== Danio rerio smpx (Small muscular protein) ==

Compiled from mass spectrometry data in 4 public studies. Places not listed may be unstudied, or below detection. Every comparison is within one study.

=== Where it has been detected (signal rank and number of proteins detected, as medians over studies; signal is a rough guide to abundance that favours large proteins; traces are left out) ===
• ventricle [no. 250 of 5000 (1 study)]
• atrium [no. 420 of 5300 (1 study)]
• heart [no. 410 of 1200 (1 study)]
• heart atrium [no. 370 of 830 (1 study)]
• larval trunk [no. 2900 of 5700 (1 study)]